PAM68 – Protein PAM68, chloroplastic, Arabidopsis thaliana

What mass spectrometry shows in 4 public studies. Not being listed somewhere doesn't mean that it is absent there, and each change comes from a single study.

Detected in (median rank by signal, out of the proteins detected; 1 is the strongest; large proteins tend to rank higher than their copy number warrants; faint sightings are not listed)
- leaf — no. 2000 of 3100 (1 study)

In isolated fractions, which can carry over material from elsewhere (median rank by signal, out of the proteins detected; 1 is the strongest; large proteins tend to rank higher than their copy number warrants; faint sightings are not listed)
- shoot, thylakoids — no. 230 of 2600 (1 study)

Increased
- imbibed (48 h) vs freshly harvested seeds, polysomal fraction — seeds of Arabidopsis thaliana accession Col-0 — 5.2× (n=3)

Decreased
- 150 mM NaCl for 2 days vs untreated, in Col-0 — seedlings of Arabidopsis thaliana Col-0 — 2.4× (n=3)